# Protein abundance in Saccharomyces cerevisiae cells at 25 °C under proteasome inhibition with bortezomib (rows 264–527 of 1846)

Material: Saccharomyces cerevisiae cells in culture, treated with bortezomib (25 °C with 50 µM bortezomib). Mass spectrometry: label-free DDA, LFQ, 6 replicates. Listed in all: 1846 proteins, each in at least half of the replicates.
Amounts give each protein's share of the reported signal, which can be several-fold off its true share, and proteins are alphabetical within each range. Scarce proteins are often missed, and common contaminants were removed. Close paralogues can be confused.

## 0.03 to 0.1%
- AAP1
- ACO1
- ADE4
- ADH3
- ADK1
- APE2
- ARF1
- ARX1
- BMH2
- CBF5
- CDC12
- CDC37
- CHC1
- CLC1
- CLU1
- CRM1
- CRP1
- DBP2
- DBP5
- DEF1
- DHH1
- DLD3
- DYN1
- DYS1
- FAA1
- GGA2
- GLK1
- GLR1
- GPD1
- GUA1
- HAM1
- HCR1
- HIS1
- HRP1
- IDH1
- IDH2
- IDP1
- LIA1
- LSC1
- LYS20
- MRP8
- MVD1
- NAP1
- NCP1
- NUP2
- POL30
- PRO3
- PRS5
- RLP7
- RNR1
- RNR4
- RPA190
- RPC40
- RPL1B/RPL1A
- RPN10
- RPN11
- RPS11B/RPS11A
- RPS14A/RPS14B
- RPT2
- RPT3
- RPT5
- RVB1
- RVB2
- SAM1
- SCS2
- SEC14
- SEC18
- SEC23
- SEC27
- SEC4
- SEC63
- SEC7
- SIS1
- SLA2
- SPT16
- SSD1
- STI1
- SUI2
- SXM1
- TCP1
- TDH1
- TIF34
- TIF35
- TIF6
- TPD3
- TRP2
- TRX1
- UBP3
- URA5
- VMA13
- VMA5
- YDL124W
- YER156C
- YMR099C
- YPT32
- YPT7
- ZPR1

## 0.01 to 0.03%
- AAH1
- ACO2
- ADE13
- ADE16
- ADE2
- AIM45
- AIM9
- ALO1
- APT1
- ARC35
- ARO2
- ARP3
- ATP3
- ATP4
- ATP7
- BCY1
- BGL2
- CAP2
- CCT5
- CDC11
- CDC3
- CDC33
- CIC1
- CIR1
- CRN1
- DBP3
- DNM1
- DUG1
- EFB1
- EHT1
- EIS1
- EMG1
- ENP1
- ERG20
- ERG6
- FAA4
- FPR1
- FPR3
- FUM1
- GAR1
- GDA1
- GLC7
- GLY1
- GPD2
- GRE3
- GRX4/GRX3
- GSF2
- GSH2
- GSP1
- HAS1
- HMO1
- HOM3
- HPT1
- HRI1
- HSP26
- HSP78
- HSP82
- HTZ1
- HXK1
- IDI1
- KAP95
- KES1
- KGD1
- KGD2
- KRE6
- LAP3
- LHP1
- LSG1
- LSM6
- LYS9
- MBF1
- MDH3
- MDN1
- MNP1
- MPP10
- MTR4
- NAN1
- NAT1
- NCL1
- NOG1
- NOP1
- NPT1
- NSP1
- NUG1
- NUP60
- PEP4
- PEX19
- PHB1
- PRD1
- PRE10
- PRE6
- PRO2
- PRP43
- PRS3
- PRT1
- PRX1
- PTC2
- PUP2
- PYC2
- QRI1
- RBG1
- REP2
- RHO3
- RLP24
- RPA49
- RPB2
- RPF2
- RPL21B/RPL21A
- RPL22A
- RPL3
- RPL32
- RPL34A/RPL34B
- RPL43B/RPL43A
- RPL9A
- RPN1
- RPN13
- RPN3
- RPN6
- RPO21
- RPS21B/RPS21A
- RPS23B/RPS23A
- RPS31/RPL40B/RPL40A/…
- RPT1
- RPT4
- RPT6
- RVS161
- SAC1
- SAM4
- SEC24
- SEC31
- SER1
- SER33
- SEY1
- SGT2
- SHE10
- SHP1
- SLY1
- SMT3
- SNU13
- SRP1
- SRP40
- SSA4
- SUB1
- SWH1
- THO1
- TIF3
- TIF4631
- TOM22
- TOM40
- TUB1/TUB3
- TUM1
- TWF1
- URA4
- URA6
- URA7
- UTP10
- VMA10
- VMA6
- VPS21
- WBP1
- WRS1
- XRN1
- YBR085C-A
- YCP4
- YDJ1
- YMR315W
- YPR148C